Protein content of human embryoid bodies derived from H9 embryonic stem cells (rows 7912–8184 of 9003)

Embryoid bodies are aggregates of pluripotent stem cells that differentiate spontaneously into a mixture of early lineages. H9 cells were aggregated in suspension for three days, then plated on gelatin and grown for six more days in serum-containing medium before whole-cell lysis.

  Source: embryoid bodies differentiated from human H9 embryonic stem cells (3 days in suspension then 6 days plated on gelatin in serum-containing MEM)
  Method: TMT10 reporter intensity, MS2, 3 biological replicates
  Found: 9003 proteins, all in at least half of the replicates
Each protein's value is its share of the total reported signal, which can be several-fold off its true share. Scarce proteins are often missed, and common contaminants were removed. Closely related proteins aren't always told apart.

| rank | symbol | protein | amount (ppm) |
| --- | --- | --- | --- |
| 7912 | METTL6 | tRNA N(3)-cytidine methyltransferase METTL6 | 5.8 |
| 7913 | ESPN | Espin | 5.8 |
| 7914 | SMPD2 | Sphingomyelin phosphodiesterase 2 | 5.8 |
| 7915 | RFK | Riboflavin kinase | 5.8 |
| 7916 | GANC | Neutral alpha-glucosidase C | 5.8 |
| 7917 | IGF2 | Insulin-like growth factor 2 | 5.8 |
| 7918 | RBMS3 | RNA-binding motif, single-stranded-interacting protein 3 | 5.8 |
| 7919 | DCAF10 | DDB1- and CUL4-associated factor 10 | 5.8 |
| 7920 | PGS1 | CDP-diacylglycerol--glycerol-3-phosphate 3-phosphatidyltransferase, mitochondrial | 5.8 |
| 7921 | THUMPD2 | U6 snRNA (guanine-N(2))-methyltransferase THUMPD2 | 5.7 |
| 7922 | RUNDC1 | RUN domain-containing protein 1 | 5.7 |
| 7923 | ENGASE | Cytosolic endo-beta-N-acetylglucosaminidase | 5.7 |
| 7924 | GPR143 | G-protein coupled receptor 143 | 5.7 |
| 7925 | APOBEC3C | DNA dC->dU-editing enzyme APOBEC-3C | 5.7 |
| 7926 | MLLT11 | Protein AF1q | 5.7 |
| 7927 | CCM2 | Cerebral cavernous malformations 2 protein | 5.7 |
| 7928 | NACC2 | Nucleus accumbens-associated protein 2 | 5.7 |
| 7929 | TMEM106B | Transmembrane protein 106B | 5.7 |
| 7930 | MLH3 | DNA mismatch repair protein Mlh3 | 5.7 |
| 7931 | MANEA | Glycoprotein endo-alpha-1,2-mannosidase | 5.7 |
| 7932 | NANP | N-acylneuraminate-9-phosphatase | 5.7 |
| 7933 | FKTN | Ribitol-5-phosphate transferase FKTN | 5.7 |
| 7934 | OPTC | Opticin | 5.7 |
| 7935 | SMYD2 | N-lysine methyltransferase SMYD2 | 5.7 |
| 7936 | MED31 | Mediator of RNA polymerase II transcription subunit 31 | 5.7 |
| 7937 | DOK1 | Docking protein 1 | 5.7 |
| 7938 | FBXW4 | F-box/WD repeat-containing protein 4 | 5.7 |
| 7939 | PXMP4 | Peroxisomal membrane protein 4 | 5.7 |
| 7940 | SLC7A2 | Cationic amino acid transporter 2 | 5.7 |
| 7941 | PPRC1 | Peroxisome proliferator-activated receptor gamma coactivator-related protein 1 | 5.7 |
| 7942 | PLAT | Tissue-type plasminogen activator | 5.7 |
| 7943 | HPGD | 15-hydroxyprostaglandin dehydrogenase [NAD(+)] | 5.7 |
| 7944 | DNLZ | DNL-type zinc finger protein | 5.6 |
| 7945 | CNNM4 | Metal transporter CNNM4 | 5.6 |
| 7946 | KDR | Vascular endothelial growth factor receptor 2 | 5.6 |
| 7947 | USP37 | Ubiquitin carboxyl-terminal hydrolase 37 | 5.6 |
| 7948 | SARG | Specifically androgen-regulated gene protein | 5.6 |
| 7949 | MIDEAS | Mitotic deacetylase-associated SANT domain protein | 5.6 |
| 7950 | CYGB | Cytoglobin | 5.6 |
| 7951 | MIER2 | Mesoderm induction early response protein 2 | 5.6 |
| 7952 | RAB15 | Ras-related protein Rab-15 | 5.6 |
| 7953 | TMEM132C | Transmembrane protein 132C | 5.6 |
| 7954 | ZNF286A | Zinc finger protein 286A | 5.6 |
| 7955 | LRRC49 | Leucine-rich repeat-containing protein 49 | 5.6 |
| 7956 | ZBTB2 | Zinc finger and BTB domain-containing protein 2 | 5.6 |
| 7957 | DTX3L | E3 ubiquitin-protein ligase DTX3L | 5.6 |
| 7958 | KXD1 | KxDL motif-containing protein 1 | 5.5 |
| 7959 | BTBD10 | BTB/POZ domain-containing protein 10 | 5.5 |
| 7960 | ZBTB8A | Zinc finger and BTB domain-containing protein 8A | 5.5 |
| 7961 | CLDN10 | Claudin-10 | 5.5 |
| 7962 | PDGFRA | Platelet-derived growth factor receptor alpha | 5.5 |
| 7963 | TBC1D8 | TBC1 domain family member 8 | 5.5 |
| 7964 | TNK1 | Non-receptor tyrosine-protein kinase TNK1 | 5.5 |
| 7965 | SHANK2 |  | 5.5 |
| 7966 | ABHD2 | Monoacylglycerol lipase ABHD2 | 5.5 |
| 7967 | PALB2 | Partner and localizer of BRCA2 | 5.5 |
| 7968 | EPB41L4B | Band 4.1-like protein 4B | 5.5 |
| 7969 | DNM3 | Dynamin-3 | 5.5 |
| 7970 | EIF4E3 | Eukaryotic translation initiation factor 4E type 3 | 5.5 |
| 7971 | TBC1D14 | TBC1 domain family member 14 | 5.5 |
| 7972 | SDHAF3 | Succinate dehydrogenase assembly factor 3, mitochondrial | 5.4 |
| 7973 | TBC1D16 | TBC1 domain family member 16 | 5.4 |
| 7974 | SERPINA3 | Alpha-1-antichymotrypsin | 5.4 |
| 7975 | NUS1 | Dehydrodolichyl diphosphate synthase complex subunit NUS1 | 5.4 |
| 7976 | DENND4A | C-myc promoter-binding protein | 5.4 |
| 7977 | DOT1L | Histone-lysine N-methyltransferase, H3 lysine-79 specific | 5.4 |
| 7978 | SYNE3 | Nesprin-3 | 5.4 |
| 7979 | CIBAR1 | CBY1-interacting BAR domain-containing protein 1 | 5.4 |
| 7980 | RNF41 | E3 ubiquitin-protein ligase NRDP1 | 5.4 |
| 7981 | RNF13 | E3 ubiquitin-protein ligase RNF13 | 5.4 |
| 7982 | ZNHIT3 | Zinc finger HIT domain-containing protein 3 | 5.4 |
| 7983 | RGMB | Repulsive guidance molecule B | 5.4 |
| 7984 | PLPP6 | Polyisoprenoid diphosphate/phosphate phosphohydrolase PLPP6 | 5.4 |
| 7985 | TNS2 | Tensin-2 | 5.4 |
| 7986 | RLIM | E3 ubiquitin-protein ligase RLIM | 5.4 |
| 7987 | ARHGAP39 | Rho GTPase-activating protein 39 | 5.4 |
| 7988 | CRTC2 | CREB-regulated transcription coactivator 2 | 5.4 |
| 7989 | STRADA | STE20-related kinase adapter protein alpha | 5.4 |
| 7990 | MBTPS1 | Membrane-bound transcription factor site-1 protease | 5.4 |
| 7991 | TSPYL4 | Testis-specific Y-encoded-like protein 4 | 5.4 |
| 7992 | HSPBAP1 | HSPB1-associated protein 1 | 5.4 |
| 7993 | BDP1 | Transcription factor TFIIIB component B'' homolog | 5.4 |
| 7994 | ARHGAP42 | Rho GTPase-activating protein 42 | 5.3 |
| 7995 | PRKAB2 | 5'-AMP-activated protein kinase subunit beta-2 | 5.3 |
| 7996 | GALNT6 | Polypeptide N-acetylgalactosaminyltransferase 6 | 5.3 |
| 7997 | HSP90AB4P | Putative heat shock protein HSP 90-beta 4 | 5.3 |
| 7998 | EEPD1 | Endonuclease/exonuclease/phosphatase family domain-containing protein 1 | 5.3 |
| 7999 | SHFL | Shiftless antiviral inhibitor of ribosomal frameshifting protein | 5.3 |
| 8000 | CCDC117 | Coiled-coil domain-containing protein 117 | 5.3 |
| 8001 | CEP63 | Centrosomal protein of 63 kDa | 5.3 |
| 8002 | OXTR | Oxytocin receptor | 5.3 |
| 8003 | LIPT2 | Octanoyl-[acyl-carrier-protein]:protein N-octanoyltransferase LIPT2, mitochondrial | 5.3 |
| 8004 | ARL10 | ADP-ribosylation factor-like protein 10 | 5.3 |
| 8005 | SLC2A12 | Solute carrier family 2, facilitated glucose transporter member 12 | 5.3 |
| 8006 | FHIP1A | FHF complex subunit HOOK-interacting protein 1A | 5.3 |
| 8007 | APBA2 | Amyloid-beta A4 precursor protein-binding family A member 2 | 5.3 |
| 8008 | PSMG3 | Proteasome assembly chaperone 3 | 5.3 |
| 8009 | MSX2 | Homeobox protein MSX-2 | 5.3 |
| 8010 | ZNF414 | Zinc finger protein 414 | 5.3 |
| 8011 | SPATA2L | Spermatogenesis-associated protein 2-like protein | 5.3 |
| 8012 | MTMR7 | Phosphatidylinositol-3-phosphate phosphatase MTMR7 | 5.3 |
| 8013 | PDZD4 | PDZ domain-containing protein 4 | 5.3 |
| 8014 | ZNF362 | Zinc finger protein 362 | 5.3 |
| 8015 | CLN3 | Battenin | 5.3 |
| 8016 | FZD5 | Frizzled-5 | 5.3 |
| 8017 | TMEM127 | Transmembrane protein 127 | 5.2 |
| 8018 | DTWD2 | tRNA-uridine aminocarboxypropyltransferase 2 | 5.2 |
| 8019 | MOSPD1 | Motile sperm domain-containing protein 1 | 5.2 |
| 8020 | PIAS2 | E3 SUMO-protein ligase PIAS2 | 5.2 |
| 8021 | USP51 | Ubiquitin carboxyl-terminal hydrolase 51 | 5.2 |
| 8022 | DGAT1 | Diacylglycerol O-acyltransferase 1 | 5.2 |
| 8023 | DNAJC6 | Auxilin | 5.2 |
| 8024 | CAB39L | Calcium-binding protein 39-like | 5.2 |
| 8025 | ORAI1 | Calcium release-activated calcium channel protein 1 | 5.2 |
| 8026 | DIRAS1 | GTP-binding protein Di-Ras1 | 5.2 |
| 8027 | STIL | SCL-interrupting locus protein | 5.2 |
| 8028 | STAMBPL1 | AMSH-like protease | 5.2 |
| 8029 | ZMAT3 | Zinc finger matrin-type protein 3 | 5.2 |
| 8030 | STARD3NL | STARD3 N-terminal-like protein | 5.2 |
| 8031 | IRS4 | Insulin receptor substrate 4 | 5.2 |
| 8032 | AFAP1L2 | Actin filament-associated protein 1-like 2 | 5.2 |
| 8033 | PIK3CB | Phosphatidylinositol 4,5-bisphosphate 3-kinase catalytic subunit beta isoform | 5.2 |
| 8034 | PRKCB | Protein kinase C beta type | 5.2 |
| 8035 | TEDC1 | Tubulin epsilon and delta complex protein 1 | 5.2 |
| 8036 | FAM234B | Protein FAM234B | 5.2 |
| 8037 | COMP | Cartilage oligomeric matrix protein | 5.1 |
| 8038 | MRPL57 | Large ribosomal subunit protein mL63 | 5.1 |
| 8039 | ACTMAP | Actin maturation protease | 5.1 |
| 8040 | CNKSR2 | Connector enhancer of kinase suppressor of ras 2 | 5.1 |
| 8041 | ASB3 | Ankyrin repeat and SOCS box protein 3 | 5.1 |
| 8042 | ILDR2 | Immunoglobulin-like domain-containing receptor 2 | 5.1 |
| 8043 | SMO | Protein smoothened | 5.1 |
| 8044 | COL9A3 | Collagen alpha-3(IX) chain | 5.1 |
| 8045 | DAB1 | Disabled homolog 1 | 5.1 |
| 8046 | TBC1D22A | TBC1 domain family member 22A | 5.1 |
| 8047 | CYRIA | CYFIP-related Rac1 interactor A | 5.1 |
| 8048 | ANKS3 | Ankyrin repeat and SAM domain-containing protein 3 | 5.1 |
| 8049 | PROSER3 | Proline and serine rich 3 | 5.1 |
| 8050 | ADGRA3 | Adhesion G protein-coupled receptor A3 | 5.1 |
| 8051 | EXO1 | Exonuclease 1 | 5 |
| 8052 | ZC3HAV1L | Zinc finger CCCH-type antiviral protein 1-like | 5 |
| 8053 | ANKRD13C | Ankyrin repeat domain-containing protein 13C | 5 |
| 8054 | ARHGAP24 | Rho GTPase-activating protein 24 | 5 |
| 8055 | NUDT14 | Uridine diphosphate glucose pyrophosphatase NUDT14 | 5 |
| 8056 | MED7 | Mediator of RNA polymerase II transcription subunit 7 | 5 |
| 8057 | RTEL1 | Regulator of telomere elongation helicase 1 | 5 |
| 8058 | DLG4 | Disks large homolog 4 | 5 |
| 8059 | SIAE | Sialate O-acetylesterase | 5 |
| 8060 | PAIP2B | Polyadenylate-binding protein-interacting protein 2B | 5 |
| 8061 | DERL2 | Derlin-2 | 5 |
| 8062 | GKAP1 | G kinase-anchoring protein 1 | 5 |
| 8063 | ZGRF1 | 5'-3' DNA helicase ZGRF1 | 5 |
| 8064 | RENBP | N-acylglucosamine 2-epimerase | 5 |
| 8065 | RASSF3 | Ras association domain-containing protein 3 | 5 |
| 8066 | RAB33B | Ras-related protein Rab-33B | 5 |
| 8067 | BET1 | BET1 homolog | 5 |
| 8068 | CTSK | Cathepsin K | 5 |
| 8069 | PRUNE2 | Protein prune homolog 2 | 4.9 |
| 8070 | COA5 | Cytochrome c oxidase assembly factor 5 | 4.9 |
| 8071 | ING3 | Inhibitor of growth protein 3 | 4.9 |
| 8072 | TBC1D9 | TBC1 domain family member 9 | 4.9 |
| 8073 | KLHDC2 | Kelch domain-containing protein 2 | 4.9 |
| 8074 | ELP5 | Elongator complex protein 5 | 4.9 |
| 8075 | ZNF114 | Zinc finger protein 114 | 4.9 |
| 8076 | ARV1 | Protein ARV1 | 4.9 |
| 8077 | CHCHD7 | Coiled-coil-helix-coiled-coil-helix domain-containing protein 7 | 4.9 |
| 8078 | SDC3 | Syndecan-3 | 4.9 |
| 8079 | ZNF66 | Zinc finger protein 66 | 4.9 |
| 8080 | KDF1 | Keratinocyte differentiation factor 1 | 4.9 |
| 8081 | ID4 | DNA-binding protein inhibitor ID-4 | 4.9 |
| 8082 | ZCCHC7 | Zinc finger CCHC domain-containing protein 7 | 4.9 |
| 8083 | GRPR | Gastrin-releasing peptide receptor | 4.9 |
| 8084 | RSPRY1 | RING finger and SPRY domain-containing protein 1 | 4.9 |
| 8085 | PRSS8 | Prostasin | 4.9 |
| 8086 | ANKRD44 | Serine/threonine-protein phosphatase 6 regulatory ankyrin repeat subunit B | 4.9 |
| 8087 | ANGPT1 | Angiopoietin-1 | 4.9 |
| 8088 | LYSMD2 | LysM and putative peptidoglycan-binding domain-containing protein 2 | 4.9 |
| 8089 | E2F6 | Transcription factor E2F6 | 4.9 |
| 8090 | OGG1 | N-glycosylase/DNA lyase | 4.9 |
| 8091 | RPS6KA2 | Ribosomal protein S6 kinase alpha-2 | 4.9 |
| 8092 | MRM1 | rRNA methyltransferase 1, mitochondrial | 4.9 |
| 8093 | YY1AP1 | YY1-associated protein 1 | 4.9 |
| 8094 | PCSK5 | Proprotein convertase subtilisin/kexin type 5 | 4.9 |
| 8095 | CCNDBP1 | Cyclin-D1-binding protein 1 | 4.9 |
| 8096 | TCTN2 | Tectonic-2 | 4.9 |
| 8097 | SOX5 | Transcription factor SOX-5 | 4.9 |
| 8098 | MT-ND4 | NADH-ubiquinone oxidoreductase chain 4 | 4.8 |
| 8099 | WDR53 | WD repeat-containing protein 53 | 4.8 |
| 8100 | ZNF865 | Zinc finger protein 865 | 4.8 |
| 8101 | C1RL | Complement C1r subcomponent-like protein | 4.8 |
| 8102 | MT1H | Metallothionein-1H | 4.8 |
| 8103 | YIPF6 | Protein YIPF6 | 4.8 |
| 8104 | SPP1 | Osteopontin | 4.8 |
| 8105 | TPST2 | Protein-tyrosine sulfotransferase 2 | 4.8 |
| 8106 | TAF8 | Transcription initiation factor TFIID subunit 8 | 4.8 |
| 8107 | NPRL3 | GATOR1 complex protein NPRL3 | 4.8 |
| 8108 | NAP1L5 | Nucleosome assembly protein 1-like 5 | 4.8 |
| 8109 | FBXW8 | F-box/WD repeat-containing protein 8 | 4.8 |
| 8110 | TTC8 | Tetratricopeptide repeat protein 8 | 4.8 |
| 8111 | ARNT2 | Aryl hydrocarbon receptor nuclear translocator 2 | 4.8 |
| 8112 | PACRGL | PACRG-like protein | 4.8 |
| 8113 | SIVA1 | Apoptosis regulatory protein Siva | 4.8 |
| 8114 | FOXJ2 | Forkhead box protein J2 | 4.7 |
| 8115 | ARPIN | Arpin | 4.7 |
| 8116 | CSNK1G1 | Casein kinase I isoform gamma-1 | 4.7 |
| 8117 | INS/INS-IGF2 | Insulin | 4.7 |
| 8118 | PKNOX2 | Homeobox protein PKNOX2 | 4.7 |
| 8119 | FBXO44 | F-box only protein 44 | 4.7 |
| 8120 | GALNT11 | Polypeptide N-acetylgalactosaminyltransferase 11 | 4.7 |
| 8121 | TCEA2 | Transcription elongation factor A protein 2 | 4.7 |
| 8122 | SLF2 | SMC5-SMC6 complex localization factor protein 2 | 4.7 |
| 8123 | MINDY2 | Ubiquitin carboxyl-terminal hydrolase MINDY-2 | 4.7 |
| 8124 | LMBR1 | Limb region 1 protein homolog | 4.7 |
| 8125 | PYGO1 | Pygopus homolog 1 | 4.7 |
| 8126 | NATD1 | Protein NATD1 | 4.7 |
| 8127 | LNX2 | Ligand of Numb protein X 2 | 4.7 |
| 8128 | MED19 | Mediator of RNA polymerase II transcription subunit 19 | 4.7 |
| 8129 | TUFT1 | Tuftelin | 4.7 |
| 8130 | MCTS2 | Malignant T-cell-amplified sequence 2 | 4.7 |
| 8131 | TM7SF3 | Transmembrane 7 superfamily member 3 | 4.7 |
| 8132 | SLC25A16 | Solute carrier family 25 member 16 | 4.7 |
| 8133 | SNX13 | Sorting nexin-13 | 4.7 |
| 8134 | SOX4 | Transcription factor SOX-4 | 4.7 |
| 8135 | MTFP1 | Mitochondrial fission process protein 1 | 4.7 |
| 8136 | TEX2 | Testis-expressed protein 2 | 4.7 |
| 8137 | FRMD5 | FERM domain-containing protein 5 | 4.7 |
| 8138 | BCL2L12 | Bcl-2-like protein 12 | 4.7 |
| 8139 | PABIR1 | PPP2R1A-PPP2R2A-interacting phosphatase regulator 1 | 4.7 |
| 8140 | JRKL | Jerky protein homolog-like | 4.7 |
| 8141 | RNF145 | RING finger protein 145 | 4.6 |
| 8142 | GREM2 | Gremlin-2 | 4.6 |
| 8143 | WDR54 | WD repeat-containing protein 54 | 4.6 |
| 8144 | DYSF | Dysferlin | 4.6 |
| 8145 | ZCCHC24 | Zinc finger CCHC domain-containing protein 24 | 4.6 |
| 8146 | LENG9 | Leukocyte receptor cluster member 9 | 4.6 |
| 8147 | ADCK5 | Uncharacterized aarF domain-containing protein kinase 5 | 4.6 |
| 8148 | ZNF7 | Zinc finger protein 7 | 4.6 |
| 8149 | EFHD1 | EF-hand domain-containing protein D1 | 4.6 |
| 8150 | CDK18 | Cyclin-dependent kinase 18 | 4.6 |
| 8151 | SEMA6B | Semaphorin-6B | 4.6 |
| 8152 | TNKS2 | Poly [ADP-ribose] polymerase tankyrase-2 | 4.6 |
| 8153 | NTAQ1 | Protein N-terminal glutamine amidohydrolase | 4.6 |
| 8154 | FYN | Tyrosine-protein kinase Fyn | 4.5 |
| 8155 | ASTN1 | Astrotactin-1 | 4.5 |
| 8156 | SLC25A25 | Mitochondrial adenyl nucleotide antiporter SLC25A25 | 4.5 |
| 8157 | TBC1D25 | TBC1 domain family member 25 | 4.5 |
| 8158 | TMEM59 | Transmembrane protein 59 | 4.5 |
| 8159 | PHLDA1 | Pleckstrin homology-like domain family A member 1 | 4.5 |
| 8160 | MAPKBP1 | Mitogen-activated protein kinase-binding protein 1 | 4.5 |
| 8161 | STX1B | Syntaxin-1B | 4.5 |
| 8162 | TFEB | Transcription factor EB | 4.5 |
| 8163 | FHDC1 | FH2 domain-containing protein 1 | 4.5 |
| 8164 | KIZ | Centrosomal protein kizuna | 4.5 |
| 8165 | YAE1 | Protein YAE1 homolog | 4.5 |
| 8166 | PANK3 | Pantothenate kinase 3 | 4.5 |
| 8167 | SPATA33 | Spermatogenesis-associated protein 33 | 4.5 |
| 8168 | PEX7 | Peroxisomal targeting signal 2 receptor | 4.5 |
| 8169 | SEMA6D | Semaphorin-6D | 4.5 |
| 8170 | CENPT | Centromere protein T | 4.5 |
| 8171 | TANC2 | Protein TANC2 | 4.5 |
| 8172 | SYTL2 | Synaptotagmin-like protein 2 | 4.5 |
| 8173 | MAOB | Amine oxidase [flavin-containing] B | 4.4 |
| 8174 | NEDD9 | Enhancer of filamentation 1 | 4.4 |
| 8175 | ZNF184 | Zinc finger protein 184 | 4.4 |
| 8176 | TBKBP1 | TANK-binding kinase 1-binding protein 1 | 4.4 |
| 8177 | SIMC1 | SUMO-interacting motif-containing protein 1 | 4.4 |
| 8178 | ALKBH3 | Alpha-ketoglutarate-dependent dioxygenase alkB homolog 3 | 4.4 |
| 8179 | TMEM168 | Transmembrane protein 168 | 4.4 |
| 8180 | TM7SF2 | Delta(14)-sterol reductase TM7SF2 | 4.4 |
| 8181 | CEP83 | Centrosomal protein of 83 kDa | 4.4 |
| 8182 | MEA1 | Male-enhanced antigen 1 | 4.4 |
| 8183 | GABPB2 | GA-binding protein subunit beta-2 | 4.4 |
| 8184 | SH2B1 | SH2B adapter protein 1 | 4.4 |